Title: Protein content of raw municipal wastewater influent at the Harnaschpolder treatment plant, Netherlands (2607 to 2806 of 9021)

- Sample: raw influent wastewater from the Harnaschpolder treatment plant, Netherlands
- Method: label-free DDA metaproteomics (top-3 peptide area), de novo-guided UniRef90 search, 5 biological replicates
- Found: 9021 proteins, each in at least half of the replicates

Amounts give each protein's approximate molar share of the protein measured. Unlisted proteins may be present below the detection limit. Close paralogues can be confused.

hypothetical protein (UniRef90_UPI002FEF9905): 60 ppm; TRAP transporter substrate-binding protein DctP (dctP) from Comamonas denitrificans: 59 ppm; Multifunctional fusion protein (cysC) from Pseudomonas rhizosphaerae: 59 ppm; sulfate adenylyltransferase subunit CysN (UniRef90_UPI000EB1D39A): 59 ppm; Multifunctional fusion protein (cysN) from Pseudomonas baltica: 59 ppm; Multifunctional fusion protein (cysN) from Azotobacter vinelandii: 59 ppm; sulfate adenylyltransferase subunit CysN (UniRef90_UPI0016883356): 59 ppm; Multifunctional fusion protein (cysNC) from Metapseudomonas otitidis: 59 ppm; sulfate adenylyltransferase (PSYPI_04903) from Pseudomonas syringae: 59 ppm; Multifunctional fusion protein (cysN) from Stutzerimonas degradans: 59 ppm; Bifunctional enzyme CysN/CysC (cysNC) from Pseudomonas aeruginosa: 59 ppm; sulfate adenylyltransferase subunit CysN (UniRef90_UPI0019CE3AA9): 59 ppm; Large ribosomal subunit protein uL1 (A0A085FQJ2): 59 ppm; 50S ribosomal protein L1 (UniRef90_UPI001EDA6AFE): 59 ppm; OmpA-like domain-containing protein (F994_01611) from Acinetobacter bohemicus: 59 ppm; Small ribosomal subunit protein bS18 (rpsR) from Elizabethkingia meningoseptica: 59 ppm; Small ribosomal subunit protein uS5 (rpsE) from Wansuia hejianensis: 59 ppm; Succinate dehydrogenase flavoprotein subunit (BACDOR_02089) from Phocaeicola dorei: 59 ppm; Metapyrocatechase (A0A6P2G0L6): 59 ppm; Glutamine synthetase (B0174_10795) from Arcobacter caeni: 59 ppm; Small ribosomal subunit protein bS20 (rpsT) from Arcobacter caeni: 59 ppm; 50S ribosomal protein L5 (UniRef90_UPI001C04A0C2): 59 ppm; pullulanase (UniRef100_UPI001C5F6AEC): 59 ppm; elongation factor Tu (UniRef90_UPI0004075CF2): 59 ppm.
2-oxoglutarate:acceptor oxidoreductase alpha subunit (oorA) from Malaciobacter pacificus: 59 ppm; 2-oxoglutarate synthase subunit alpha (LPB137_09550) from Poseidonibacter parvus: 59 ppm; ADP-ribosyl cyclase/cyclic ADP-ribose hydrolase 2 (BST1) from Homo sapiens: 59 ppm; Transcription termination/antitermination protein NusA (A0A0J0YAD6): 59 ppm; SusF/SusE family outer membrane protein (UniRef90_UPI0006C4F25B): 59 ppm; SusE outer membrane protein domain-containing protein (Bun01g_19200) from Bacteroides uniformis: 59 ppm; 50S ribosomal protein L13 (UniRef90_UPI002353CDBB): 58 ppm; Large ribosomal subunit protein uL13 (rplM) from Pseudomonas syringae: 58 ppm; Small ribosomal subunit protein uS11 (rpsK) from Trichococcus palustris: 58 ppm; Prolamin PPROL 14P (PROLM20) from Oryza sativa: 58 ppm; Pyrophosphate--fructose 6-phosphate 1-phosphotransferase (A0A939Y7W1): 58 ppm; Gluconate 5-dehydrogenase (gno_2) from Streptococcus merionis: 58 ppm; Large ribosomal subunit protein uL4 (rplD) from Agathobacter rectalis: 58 ppm; Periplasmic nitrate reductase NapAB large subunit (napA) from Arcobacter suis: 58 ppm; Glycerol dehydrogenase (gldA) from Aeromonas hydrophila: 58 ppm; Nitroreductase (A0A494TBN9): 58 ppm; NAD(P)H-dependent oxidoreductase (UniRef90_UPI0029AA4179): 58 ppm; Acetohydroxy acid isomeroreductase (ilvC) from Arcobacter suis: 58 ppm; Keratin type II cytoskeletal 8 (A0A2I3TKS8) from Pan troglodytes: 58 ppm; Large ribosomal subunit protein bL28 (rpmB) from Acinetobacter baylyi: 58 ppm; Peptidyl-prolyl cis-trans isomerase (R6CR16): 58 ppm; DEAD/DEAH box helicase (F933_01411) from Acinetobacter beijerinckii: 58 ppm; Fumarate hydratase class I (fumB) from Hoylesella marshii: 58 ppm; Large ribosomal subunit protein bL12 (rplL) from Faucicola osloensis: 58 ppm.
ATP synthase subunit beta (atpD) from Wansuia hejianensis: 58 ppm; SipW-cognate class signal peptide (A0A374DP52): 58 ppm; 30S ribosomal protein S1 (A0A1Y4F959): 58 ppm; Large ribosomal subunit protein uL2 (A0A1N6ZQC1): 58 ppm; Large ribosomal subunit protein uL11 (A0A1C6HIE9): 57 ppm; Large ribosomal subunit protein uL11 (rplK) from Jilunia laotingensis: 57 ppm; 50S ribosomal protein L11 (UniRef100_UPI0013CFB927): 57 ppm; Large ribosomal subunit protein uL11 (rplK) from Bacteroides stercorirosoris: 57 ppm; Peptidyl-prolyl cis-trans isomerase (F994_01413) from Acinetobacter bohemicus: 57 ppm; alkyl hydroperoxide reductase subunit C (UniRef90_UPI001D0A1778): 57 ppm; Alkyl hydroperoxide reductase C (RF819_18865) from Rhodoferax fermentans: 57 ppm; hypothetical protein (UniRef100_UPI00227C6FF6): 57 ppm; Cell surface protein (A0A7Y5MY73): 57 ppm; Cell surface protein (RVH16_01375) from Bacteroides uniformis: 57 ppm; hypothetical protein (UniRef100_UPI00189F9821): 57 ppm; cell surface protein (UniRef100_UPI0018A9303D): 57 ppm; hypothetical protein (UniRef100_UPI0020303526): 57 ppm; cell surface protein (UniRef100_UPI00202F5B79): 57 ppm; hypothetical protein (UniRef100_UPI001AA1B755): 57 ppm; Cell surface protein (A0A414EX35): 57 ppm; hypothetical protein (UniRef100_UPI0014025CF8): 57 ppm; cell surface protein (UniRef100_UPI00233EECD2): 57 ppm; Cell surface protein (DXD90_18765) from Bacteroides uniformis: 57 ppm; Cell surface protein (CE91St12_12230) from Bacteroides uniformis: 57 ppm.
Aldehyde-alcohol dehydrogenase (adhE) from Streptococcus suis: 57 ppm; DUF4988 domain-containing protein (CE91St7_12760) from Phocaeicola dorei: 57 ppm; DUF4988 domain-containing protein (F2Z07_03480) from Phocaeicola dorei: 57 ppm; Nitrous-oxide reductase (nosZ) from Zoogloea ramigera: 57 ppm; phosphoglycerate kinase (UniRef100_UPI00187362DA): 57 ppm; Phosphoglycerate kinase (pgk) from Phocaeicola dorei: 57 ppm; Pyruvate phosphate dikinase (A0A3R6Q0E2): 57 ppm; Catalase (B0174_03185) from Arcobacter caeni: 57 ppm; 11S globulin seed storage protein 2 (Q9XHP0) from Sesamum indicum: 57 ppm; 11-S seed storage protein plant (LEGA) from Helianthus annuus: 56 ppm; Large ribosomal subunit protein uL24 (rplX) from Acinetobacter tianfuensis: 56 ppm; Outer membrane porin protein C (ompC) from Escherichia coli: 56 ppm; Large ribosomal subunit protein bL19 (rplS) from Faecalibacterium prausnitzii: 56 ppm; OmpA family protein (UniRef90_UPI00146F1E2B): 56 ppm; YadA C-terminal domain-containing protein (UniRef90_UPI00264A01FC): 56 ppm; Long-chain fatty acid transport protein (FHS24_001856) from Psychrobacter luti: 56 ppm; Bifunctional 4-hydroxy-2-oxoglutarate aldolase/2-dehydro-3-deoxy-phosphogluconate aldolase (A0A7Y5MWQ6): 56 ppm; F-type H+-transporting ATPase subunit beta (A0A1G5W9T1): 56 ppm; TonB-linked SusC/RagA family outer membrane protein (CLV82_0243) from Zeaxanthinibacter enoshimensis: 55 ppm; Apolipoprotein A-I (APOA1) from Gallus gallus: 55 ppm; ABC transporter solute-binding protein (RUMCAL_01492) from Ruminococcus callidus: 55 ppm; heat resistance protein YfdX1 (UniRef90_UPI0021F1F8EF): 55 ppm; 50S ribosomal protein L11 (UniRef90_UPI001B46B4C0): 55 ppm; Carboxypeptidase regulatory-like domain protein (DW105_08360) from Phocaeicola vulgatus: 55 ppm.
Uronate isomerase (uxaC) from Xylanibacter ruminicola: 55 ppm; Large ribosomal subunit protein uL29 (A0A350C119): 55 ppm; Flagellin (DFR34_13312) from Rivihabitans pingtungensis: 55 ppm; Protein translocase subunit SecA (secA) from Pseudotamlana carrageenivorans: 55 ppm; OmpH family outer membrane protein (CFT61_12425) from Segatella copri: 55 ppm; 50S ribosomal protein L1 (UniRef90_UPI001FAEC03C): 55 ppm; hypothetical protein (UniRef90_UPI0013144D0D): 55 ppm; Cell shape-determining protein MreB (mreB) from Aliarcobacter cryaerophilus: 55 ppm; OmpA family protein (ompA) from Parabacteroides distasonis: 55 ppm; GGGtGRT protein (JCM17207_20530) from Faecalibacterium gallinarum: 55 ppm; isovaleryl-CoA dehydrogenase (UniRef90_UPI0026050F33): 55 ppm; Nitrate reductase (A0A4Q1A5B7): 55 ppm; SusC/RagA family TonB-linked outer membrane protein (UniRef90_UPI00166EFC43): 55 ppm; Dihydrolipoyl dehydrogenase (lpdG) from Pseudomonas fragi: 55 ppm; Periplasmic chaperone (FLB_26050) from Flavobacterium succinicans: 55 ppm; major outer membrane protein (UniRef100_UPI0021B6CB1E): 55 ppm; major outer membrane protein (UniRef90_UPI0021B6CB1E): 55 ppm; Large ribosomal subunit protein uL22 (rplV) from Neisseria wadsworthii: 54 ppm; sorbitol-6-phosphate dehydrogenase (UniRef90_UPI0029305C53): 54 ppm; NADH-quinone oxidoreductase subunit D (HOO34_09200) from Aliarcobacter cryaerophilus: 54 ppm; Large ribosomal subunit protein bL12 (rplL) from Acinetobacter baylyi: 54 ppm; Triosephosphate isomerase (A0A1Y0MT19): 54 ppm; Pyruvate phosphate dikinase (A0A928IY49): 54 ppm; porin OmpA (UniRef90_UPI00073D2CAA): 54 ppm.
Large ribosomal subunit protein bL21 (rplU) from Roseburia intestinalis: 54 ppm; Uncharacterized protein (A0A1Y4DGC4): 54 ppm; porin (UniRef90_UPI000B3FEB62): 54 ppm; Trifunctional nucleotide phosphoesterase protein YfkN (yfkN_1) from Faecalibacterium prausnitzii: 54 ppm; 13 kDa prolamin C (PROLM25) from Oryza sativa: 54 ppm; GGGtGRT protein (UniRef90_UPI002627B483): 54 ppm; flagellin (UniRef100_UPI000D01940B): 54 ppm; hypothetical protein (UniRef90_UPI002ED29667): 54 ppm; Large ribosomal subunit protein uL18 (A0A5C7QU00): 54 ppm; 50S ribosomal protein L18 (UniRef100_UPI00046636A9): 54 ppm; Large ribosomal subunit protein uL18 (rplR) from Tolumonas auensis: 54 ppm; 50S ribosomal protein L18 (UniRef100_UPI00293115A8): 54 ppm; D-allose-binding periplasmic protein (alsB) from [Ruminococcus] torques: 54 ppm; Acetyl-CoA acetyltransferase (thlA1) from Butyrivibrio proteoclasticus: 54 ppm; Formate--tetrahydrofolate ligase (fhs) from [Clostridium] aminophilum: 54 ppm; Malate dehydrogenase (mdh) from Polaromonas sp.: 54 ppm; Peroxiredoxin-1 (PRDX1) from Homo sapiens: 54 ppm; Phosphocarrier protein HPr (A0A0U3P122): 54 ppm; Cocosin 1 (COS-1) from Cocos nucifera: 54 ppm; hypothetical protein (UniRef90_UPI0025F83BBE): 54 ppm; OmpA-like domain-containing protein (C3729_12730) from Cloacibacterium normanense: 54 ppm; Flagellin (F7K440): 54 ppm; Flagellin (A0A0K9NDD9): 54 ppm; Small ribosomal subunit protein bS16 (rpsP) from Jeotgalibaca dankookensis: 53 ppm.
Porin (F7R25_08625) from Burkholderia stagnalis: 53 ppm; Outer membrane porin OpcP (BTH_I2270) from Burkholderia thailandensis: 53 ppm; Porin (AWB70_03560) from Caballeronia cordobensis: 53 ppm; porin (UniRef90_UPI001A8C1893): 53 ppm; Porin (A6V36_32495) from Paraburkholderia ginsengiterrae: 53 ppm; porin (UniRef90_UPI000F7FB5A0): 53 ppm; Porin (C2L65_24635) from Paraburkholderia terrae: 53 ppm; Enolase (A0A368MK94): 53 ppm; 60 kDa chaperonin (A0A9D9VS88): 53 ppm; citrate synthase (UniRef90_UPI0025FA6D2D): 53 ppm; 50S ribosomal protein L4 (UniRef90_UPI00210D6815): 53 ppm; Large ribosomal subunit protein uL4 (rplD) from Metapseudomonas resinovorans: 53 ppm; Large ribosomal subunit protein uL4 (rplD) from Pseudomonas syringae: 53 ppm; Large ribosomal subunit protein uL22 (rplV) from Subdoligranulum variabile: 53 ppm; phosphoglycerate kinase (UniRef90_UPI000591675F): 53 ppm; malate dehydrogenase (UniRef90_UPI001FAF4F14): 53 ppm; Acetate kinase (ackA_1) from Aliarcobacter thereius: 53 ppm; Large ribosomal subunit protein uL3 (rplC) from Zoogloea ramigera: 53 ppm; Small ribosomal subunit protein bS6 (N2J1Z5): 53 ppm; Small ribosomal subunit protein bS6 (rpsF) from Metapseudomonas resinovorans: 53 ppm; Small ribosomal subunit protein bS6 (rpsF) from Pseudomonas knackmussii: 53 ppm; Small ribosomal subunit protein bS6 (rpsF) from Ectopseudomonas mendocina: 53 ppm; Large ribosomal subunit protein uL5 (rplE) from Pontimicrobium aquaticum: 53 ppm; major outer membrane protein (UniRef90_UPI0021B59D1D): 53 ppm.
major outer membrane protein (UniRef100_UPI0021B59D1D): 53 ppm; Ketol-acid reductoisomerase (NADP(+)) (A0A9D9WFT5): 53 ppm; Glutamate dehydrogenase (gdhA) from Alysiella crassa: 53 ppm; hypothetical protein (UniRef90_UPI00273AB4E6): 53 ppm; Cell surface protein (HMPREF1534_03937) from Phocaeicola massiliensis: 52 ppm; Extracellular serine protease (XBJ1_2343) from Xenorhabdus bovienii: 52 ppm; Pyruvate kinase (pyk) from Pseudolactococcus piscium: 52 ppm; Convicilin (UniRef90_UPI001F5FF592): 52 ppm; Small ribosomal subunit protein uS15 (rpsO) from Hoylesella oralis: 52 ppm; Small ribosomal subunit protein uS15 (rpsO) from Prevotella pectinovora: 52 ppm; galactose-6-phosphate isomerase subunit LacB (UniRef90_UPI00135CB5B5): 52 ppm; Formate--tetrahydrofolate ligase (A0A1C5QTY1): 52 ppm; Chaperonin GroEL (groL) from Aquirhabdus parva: 52 ppm; Flagellin (A0A416DW56): 52 ppm; SusF/SusE family outer membrane protein (UniRef100_UPI0023F581B1): 52 ppm; SusF/SusE family outer membrane protein (UniRef90_UPI0023F581B1): 52 ppm; Serpin-Z1A (WZCI) from Triticum aestivum: 52 ppm; Small ribosomal subunit protein uS5 (A0A3N1WNM6): 52 ppm; Small ribosomal subunit protein uS5 (rpsE) from Tibeticola sediminis: 52 ppm; bifunctional aconitate hydratase 2/2-methylisocitrate dehydratase (UniRef90_UPI0009866988): 52 ppm; DUF4214 domain-containing protein (UniRef90_UPI00141FBEE7): 52 ppm; DUF4214 domain-containing protein (UniRef90_UPI001423E5A3): 52 ppm; Cupin type-1 domain-containing protein (ORAREDHAP_LOCUS51087) from Prunus armeniaca: 52 ppm; Immunoglobulin lambda-1 light chain (P0DOX8) from Homo sapiens: 52 ppm.
Chaperonin GroEL (groEL) from Phocaeicola vulgatus: 52 ppm; chaperonin GroEL (UniRef100_UPI000E54069B): 52 ppm; Mucin-1 (MUC1) from Homo sapiens: 52 ppm; Mucin-1 (B4DWK6) from Homo sapiens: 52 ppm; mucin-1 isoform X1 (UniRef90_UPI0024462BEF): 52 ppm; Mucin-1 (UniRef90_UPI000068390C): 52 ppm; Mucin-1 (MUC1) from Pan troglodytes: 52 ppm; Spermidine/putrescine ABC transporter ATPase (BCCH1_59330) from Burkholderia contaminans: 52 ppm.